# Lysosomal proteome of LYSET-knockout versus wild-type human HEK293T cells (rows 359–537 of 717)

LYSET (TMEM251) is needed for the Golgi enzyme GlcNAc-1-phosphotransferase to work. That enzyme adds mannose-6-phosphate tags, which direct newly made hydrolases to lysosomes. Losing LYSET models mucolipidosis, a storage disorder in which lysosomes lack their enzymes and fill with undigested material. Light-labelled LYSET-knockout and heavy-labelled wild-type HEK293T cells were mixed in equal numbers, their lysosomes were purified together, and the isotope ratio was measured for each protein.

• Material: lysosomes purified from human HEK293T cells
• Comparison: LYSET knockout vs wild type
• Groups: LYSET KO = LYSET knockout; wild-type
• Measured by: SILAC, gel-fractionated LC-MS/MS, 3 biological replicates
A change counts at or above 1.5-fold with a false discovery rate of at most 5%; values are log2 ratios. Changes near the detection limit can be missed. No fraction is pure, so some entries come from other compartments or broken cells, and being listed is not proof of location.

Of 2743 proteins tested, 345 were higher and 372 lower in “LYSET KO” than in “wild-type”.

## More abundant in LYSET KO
Beta-galactosidase-1-like protein 2 (GLB1L2): +1.5, 3/3 agree, q=0.04; Golgi resident protein GCP60 (ACBD3): +1.5, 3/3 agree, q=0.02; Proton-transporting V-type ATPase complex assembly regulator TMEM9 (TMEM9): +1.5, 3/3 agree, q=0.02; Geranylgeranyl transferase type-2 subunit beta (RABGGTB): +1.5, 3/3 agree, q=0.04; Beta-1,3-galactosyltransferase 6 (B3GALT6): +1.5, 3/3 agree, q=0.03; Josephin-1 (JOSD1): +1.5, 3/3 agree, q=0.03; ADP-ribosylation factor 4 (ARF4): +1.5, 3/3 agree, q=0.02; Nucleosome assembly protein 1-like 1 (NAP1L1): +1.5, 3/3 agree, q=0.02; N-acetylgalactosaminyltransferase 7 (GALNT7): +1.5, 3/3 agree, q=0.03; Syntaxin-4 (STX4): +1.5, 3/3 agree, q=0.02; Protein FAM171A1 (FAM171A1): +1.5, 3/3 agree, q=0.03; ATP-binding cassette sub-family C member 5 (ABCC5): +1.5, 3/3 agree, q=0.03; SLIT-ROBO Rho GTPase-activating protein 2 (SRGAP2): +1.5, 3/3 agree, q=0.02; Guanine nucleotide-binding protein G(s) subunit alpha isoforms short (GNAS): +1.5, 3/3 agree, q=0.02; Y+L amino acid transporter 2 (SLC7A6): +1.4, 3/3 agree, q=0.03; Beta-1,4-glucuronyltransferase 1 (B4GAT1): +1.4, 3/3 agree, q=0.03; Neurensin-2 (NRSN2): +1.4, 3/3 agree, q=0.04; Solute carrier family 49 member 4 (SLC49A4): +1.4, 3/3 agree, q=0.03; Tyrosine-protein kinase Yes (YES1): +1.4, 3/3 agree, q=0.04; Calcium-transporting ATPase type 2C member 1 (ATP2C1): +1.4, 3/3 agree, q=0.02; TBC1 domain family member 15 (TBC1D15): +1.4, 3/3 agree, q=0.03; Sorting nexin-1 (SNX1): +1.4, 3/3 agree, q=0.03; Myristoylated alanine-rich C-kinase substrate (MARCKS): +1.4, 3/3 agree, q=0.02; Monocarboxylate transporter 1 (SLC16A1): +1.4, 3/3 agree, q=0.02; Autophagy-related protein 9A (ATG9A): +1.4, 3/3 agree, q=0.02; 14-3-3 protein gamma (YWHAG): +1.4, 3/3 agree, q=0.03; Voltage-dependent calcium channel subunit alpha-2/delta-2 (CACNA2D2): +1.4, 3/3 agree, q=0.04.
Adenosine 3'-phospho 5'-phosphosulfate transporter 1 (SLC35B2): +1.4, 3/3 agree, q=0.03; Excitatory amino acid transporter 1 (SLC1A3): +1.4, 3/3 agree, q=0.05; D-glucuronyl C5-epimerase (GLCE): +1.4, 3/3 agree, q=0.05; Importin subunit alpha-4 (KPNA3): +1.4, 3/3 agree, q=0.03; Disintegrin and metalloproteinase domain-containing protein 10 (ADAM10): +1.4, 3/3 agree, q=0.03; Guanine nucleotide-binding protein subunit alpha-11 (GNA11): +1.3, 3/3 agree, q=0.02; Thioredoxin (TXN): +1.3, 3/3 agree, q=0.02; Kinesin-like protein (KIF23): +1.3, 3/3 agree, q=0.02; Leucine zipper transcription factor-like protein 1 (LZTFL1): +1.3, 3/3 agree, q=0.03; 14-3-3 protein zeta/delta (YWHAZ): +1.3, 3/3 agree, q=0.03; Glypican-4 (GPC4): +1.3, 3/3 agree, q=0.03; GTP-binding protein Rheb (RHEB): +1.3, 3/3 agree, q=0.04; Chloride intracellular channel protein 1 (CLIC1): +1.3, 3/3 agree, q=0.03; Proteasome activator complex subunit 1 (PSME1): +1.3, 3/3 agree, q=0.03; Carboxypeptidase D (CPD): +1.3, 3/3 agree, q=0.04; Solute carrier family 12 member 6 (SLC12A6): +1.3, 3/3 agree, q=0.03; WW domain-binding protein 2 (WBP2): +1.3, 3/3 agree, q=0.05; Hepatocyte growth factor receptor (MET): +1.3, 3/3 agree, q=0.04; Four and a half LIM domains protein 1 (FHL1): +1.3, 3/3 agree, q=0.03; Reticulophagy regulator 3 (RETREG3): +1.3, 3/3 agree, q=0.03; E3 ubiquitin-protein ligase MARCHF7 (MARCHF7): +1.2, 3/3 agree, q=0.03; CD99 antigen (CD99): +1.2, 3/3 agree, q=0.03; Receptor-type tyrosine-protein phosphatase gamma (PTPRG): +1.2, 3/3 agree, q=0.04; Pecanex-like protein 1 (PCNX1): +1.2, 3/3 agree, q=0.04; 14-3-3 protein epsilon (YWHAE): +1.2, 3/3 agree, q=0.03; Vacuolar protein sorting-associated protein 37B (VPS37B): +1.2, 3/3 agree, q=0.03; Tyrosine-protein kinase Lyn (LYN): +1.2, 3/3 agree, q=0.03.
Tumor necrosis factor receptor superfamily member 19L (RELT): +1.2, 3/3 agree, q=0.03; Serine palmitoyltransferase 1 (SPTLC1): +1.2, 3/3 agree, q=0.03; Ubiquitin-like-conjugating enzyme ATG3 (ATG3): +1.2, 3/3 agree, q=0.03; Transient receptor potential cation channel subfamily M member 7 (TRPM7): +1.2, 3/3 agree, q=0.04; Serine/threonine-protein phosphatase 2A catalytic subunit beta isoform (PPP2CB): +1.2, 3/3 agree, q=0.03; Methylosome protein WDR77 (WDR77): +1.2, 3/3 agree, q=0.03; Glycogen synthase kinase-3 alpha (GSK3A): +1.2, 3/3 agree, q=0.03; Na(+)/H(+) exchange regulatory cofactor NHE-RF1 (NHERF1): +1.2, 3/3 agree, q=0.03; Solute carrier family 12 member 2 (SLC12A2): +1.2, 3/3 agree, q=0.04; NSFL1 cofactor p47 (NSFL1C): +1.2, 3/3 agree, q=0.03; Plasma membrane calcium-transporting ATPase 1 (ATP2B1): +1.2, 3/3 agree, q=0.03; Synaptobrevin homolog YKT6 (YKT6): +1.2, 3/3 agree, q=0.04; Contactin-associated protein-like 2 (CNTNAP2): +1.2, 3/3 agree, q=0.04; Desmoglein-2 (DSG2): +1.2, 3/3 agree, q=0.05; ATP-binding cassette sub-family C member 4 (ABCC4): +1.2, 3/3 agree, q=0.03; Rho GDP-dissociation inhibitor 1 (ARHGDIA): +1.1, 3/3 agree, q=0.03; Profilin-1 (PFN1): +1.1, 3/3 agree, q=0.03; 14-3-3 protein theta (YWHAQ): +1.1, 3/3 agree, q=0.03; Proton-coupled folate transporter (SLC46A1): +1.1, 3/3 agree, q=0.03; Serine/threonine-protein phosphatase 2A 55 kDa regulatory subunit B alpha isoform (PPP2R2A): +1.1, 3/3 agree, q=0.04; Polyubiquitin-B (UBB): +1.1, 3/3 agree, q=0.03; Transmembrane protein 59 (TMEM59): +1.1, 3/3 agree, q=0.03; Importin subunit alpha-1 (KPNA2): +1.1, 3/3 agree, q=0.04; Target of Myb1 membrane trafficking protein (TOM1): +1.1, 3/3 agree, q=0.03; Phospholipase A-2-activating protein (PLAA): +1.1, 3/3 agree, q=0.05; Ras-related protein Rab-14 (RAB14): +1.1, 3/3 agree, q=0.05; Heat shock cognate 71 kDa protein (HSPA8): +1.1, 3/3 agree, q=0.03.
Small COPII coat GTPase SAR1A (SAR1A): +1.1, 3/3 agree, q=0.03; 14-3-3 protein eta (YWHAH): +1.1, 3/3 agree, q=0.03; Probable proton-coupled zinc antiporter SLC30A3 (SLC30A3): +1.1, 3/3 agree, q=0.03; Zinc finger FYVE domain-containing protein 16 (ZFYVE16): +1.1, 3/3 agree, q=0.04; Leucine-rich repeat-containing G-protein coupled receptor 4 (LGR4): +1.1, 3/3 agree, q=0.03; ADP-ribosylation factor 3 (ARF3): +1.1, 3/3 agree, q=0.03; Spartin (SPART): +1.1, 3/3 agree, q=0.03; Calcium-binding protein 39 (CAB39): +1.1, 3/3 agree, q=0.03; Importin subunit beta-1 (KPNB1): +1.1, 3/3 agree, q=0.03.

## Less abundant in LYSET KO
Lysosomal alpha-glucosidase (GAA): -1.2, 3/3 agree, q=0.03; Ganglioside-induced differentiation-associated protein 2 (GDAP2): -1.2, 3/3 agree, q=0.03; Replication protein A 70 kDa DNA-binding subunit (RPA1): -1.2, 3/3 agree, q=0.03; WD40 repeat-containing protein SMU1 (SMU1): -1.2, 3/3 agree, q=0.03; V-type proton ATPase subunit F (ATP6V1F): -1.2, 3/3 agree, q=0.02; Regulator of MON1-CCZ1 complex (RMC1): -1.2, 3/3 agree, q=0.02; Type-1 angiotensin II receptor-associated protein (AGTRAP): -1.2, 3/3 agree, q=0.04; Vitamin K-dependent gamma-carboxylase (GGCX): -1.2, 3/3 agree, q=0.04; Aspartyl/asparaginyl beta-hydroxylase (ASPH): -1.2, 3/3 agree, q=0.02; Prenylcysteine oxidase 1 (PCYOX1): -1.2, 3/3 agree, q=0.02; H(+)/Cl(-) exchange transporter 7 (CLCN7): -1.2, 3/3 agree, q=0.02.
V-type proton ATPase subunit C 1 (ATP6V1C1): -1.2, 3/3 agree, q=0.02; DNA (cytosine-5)-methyltransferase 1 (DNMT1): -1.2, 3/3 agree, q=0.03; Chromodomain-helicase-DNA-binding protein 4 (CHD4): -1.2, 3/3 agree, q=0.02; Ragulator complex protein LAMTOR2 (LAMTOR2): -1.2, 3/3 agree, q=0.02; Origin recognition complex subunit 4 (ORC4): -1.2, 3/3 agree, q=0.04; Fibronectin type-III domain-containing protein 3A (FNDC3A): -1.2, 3/3 agree, q=0.03; V-type proton ATPase subunit E 1 (ATP6V1E1): -1.2, 3/3 agree, q=0.02; V-type proton ATPase catalytic subunit A (ATP6V1A): -1.2, 3/3 agree, q=0.02; Lysosomal acid phosphatase (ACP2): -1.2, 3/3 agree, q=0.02; Regulator of chromosome condensation (RCC1): -1.2, 3/3 agree, q=0.03; Helicase SRCAP (SRCAP): -1.2, 3/3 agree, q=0.04.
Flotillin-1 (FLOT1): -1.2, 3/3 agree, q=0.02; Solute carrier family 35 member F6 (SLC35F6): -1.2, 3/3 agree, q=0.02; Protein ELYS (AHCTF1): -1.2, 3/3 agree, q=0.05; All-trans retinoic acid-induced differentiation factor (ATRAID): -1.2, 3/3 agree, q=0.02; Kinesin-like protein KIF16B (KIF16B): -1.2, 3/3 agree, q=0.04; SWI/SNF-related matrix-associated actin-dependent regulator of chromatin subfamily A member 5 (SMARCA5): -1.2, 3/3 agree, q=0.03; DnaJ homolog subfamily C member 9 (DNAJC9): -1.1, 3/3 agree, q=0.02; V-type proton ATPase subunit G 1 (ATP6V1G1): -1.1, 3/3 agree, q=0.02; Structural maintenance of chromosomes flexible hinge domain-containing protein 1 (SMCHD1): -1.1, 3/3 agree, q=0.03; Retinol dehydrogenase 14 (RDH14): -1.1, 3/3 agree, q=0.02; Polypyrimidine tract-binding protein 1 (PTBP1): -1.1, 3/3 agree, q=0.04.
Heterogeneous nuclear ribonucleoprotein F (HNRNPF): -1.1, 3/3 agree, q=0.03; Flotillin-2 (FLOT2): -1.1, 3/3 agree, q=0.03; Transmembrane protein 184C (TMEM184C): -1.1, 3/3 agree, q=0.03; Chromodomain-helicase-DNA-binding protein 8 (CHD8): -1.1, 3/3 agree, q=0.05; Large ribosomal subunit protein uL18 (RPL5): -1.1, 3/3 agree, q=0.04; High mobility group protein B1 (HMGB1): -1.1, 3/3 agree, q=0.03; Guanine nucleotide-binding protein subunit alpha-13 (GNA13): -1.1, 3/3 agree, q=0.02; Serine/threonine-protein kinase mTOR (MTOR): -1.1, 3/3 agree, q=0.03; Ganglioside GM2 activator (GM2A): -1.1, 3/3 agree, q=0.02; Activated RNA polymerase II transcriptional coactivator p15 (SUB1): -1.1, 3/3 agree, q=0.02; High mobility group protein B2 (HMGB2): -1.1, 3/3 agree, q=0.03.
Histone H2B type 1-K (H2BC12): -1.1, 3/3 agree, q=0.02; Histone H1.0 (H1-0): -1.1, 3/3 agree, q=0.02; Tetraspanin-6 (TSPAN6): -1.1, 3/3 agree, q=0.02; SWI/SNF-related matrix-associated actin-dependent regulator of chromatin subfamily E member 1 (SMARCE1): -1.1, 3/3 agree, q=0.02; Alanine aminotransferase 2 (GPT2): -1.1, 3/3 agree, q=0.05; Ragulator complex protein LAMTOR4 (LAMTOR4): -1.1, 3/3 agree, q=0.03; Flap endonuclease 1 (FEN1): -1.1, 3/3 agree, q=0.02; Tetraspanin-7 (TSPAN7): -1.1, 3/3 agree, q=0.03; Membrane-bound acylglycerophosphatidylinositol O-acyltransferase MBOAT7 (MBOAT7): -1.1, 3/3 agree, q=0.03; Nucleolar RNA helicase 2 (DDX21): -1.1, 3/3 agree, q=0.04; WASH complex subunit 2A (WASHC2A): -1.1, 3/3 agree, q=0.03.
V-type proton ATPase subunit H (ATP6V1H): -1.1, 3/3 agree, q=0.02; FACT complex subunit SPT16 (SUPT16H): -1.1, 3/3 agree, q=0.04; Core histone macro-H2A.1 (MACROH2A1): -1.0, 3/3 agree, q=0.02; Large neutral amino acids transporter small subunit 3 (SLC43A1): -1.0, 3/3 agree, q=0.03; Large ribosomal subunit protein eL19 (RPL19): -1.0, 3/3 agree, q=0.02; Splicing factor, proline- and glutamine-rich (SFPQ): -1.0, 3/3 agree, q=0.04; Lysosomal acid glucosylceramidase (GBA1): -1.0, 3/3 agree, q=0.03; Sister chromatid cohesion protein PDS5 homolog A (PDS5A): -1.0, 3/3 agree, q=0.04; AP-3 complex subunit delta-1 (AP3D1): -1.0, 3/3 agree, q=0.03; Nucleophosmin (NPM1): -1.0, 3/3 agree, q=0.03; Vacuolar protein sorting-associated protein 26B (VPS26B): -1.0, 3/3 agree, q=0.03.
Non-selective voltage-gated ion channel VDAC1 (VDAC1): -1.0, 3/3 agree, q=0.03; Scaffold attachment factor B2 (SAFB2): -1.0, 3/3 agree, q=0.04; STARD3 N-terminal-like protein (STARD3NL): -1.0, 3/3 agree, q=0.03; Actin-like protein 6A (ACTL6A): -1.0, 3/3 agree, q=0.03; Vacuolar fusion protein MON1 homolog B (MON1B): -1.0, 3/3 agree, q=0.03; High mobility group protein B3 (HMGB3): -1.0, 3/3 agree, q=0.03; Ragulator complex protein LAMTOR3 (LAMTOR3): -1.0, 3/3 agree, q=0.03; ATP synthase F(0) complex subunit g, mitochondrial (ATP5MG): -1.0, 3/3 agree, q=0.03; DNA repair protein RAD50 (RAD50): -1.0, 3/3 agree, q=0.03; Vesicle transport through interaction with t-SNAREs homolog 1B (VTI1B): -1.0, 3/3 agree, q=0.03; V-type proton ATPase subunit B, brain isoform (ATP6V1B2): -1.0, 3/3 agree, q=0.03.
Ragulator complex protein LAMTOR1 (LAMTOR1): -1.0, 3/3 agree, q=0.03; SWI/SNF complex subunit SMARCC2 (SMARCC2): -1.0, 3/3 agree, q=0.03; Nucleoporin NUP35 (NUP35): -1.0, 3/3 agree, q=0.03; AP-3 complex subunit mu-1 (AP3M1): -1.0, 3/3 agree, q=0.03; DNA topoisomerase 1 (TOP1): -1.0, 3/3 agree, q=0.03; Large ribosomal subunit protein eL6 (RPL6): -1.0, 3/3 agree, q=0.03; Sister chromatid cohesion protein PDS5 homolog B (PDS5B): -1.0, 3/3 agree, q=0.03; Heterogeneous nuclear ribonucleoprotein K (HNRNPK): -1.0, 3/3 agree, q=0.04; ADP-ribosylation factor-like protein 8B (ARL8B): -1.0, 3/3 agree, q=0.03; Utrophin (UTRN): -1.0, 3/3 agree, q=0.04; DNA repair nuclease/redox regulator APEX1 (APEX1): -0.9, 3/3 agree, q=0.03.
Neutral amino acid transporter 9 (SLC38A9): -0.9, 3/3 agree, q=0.03.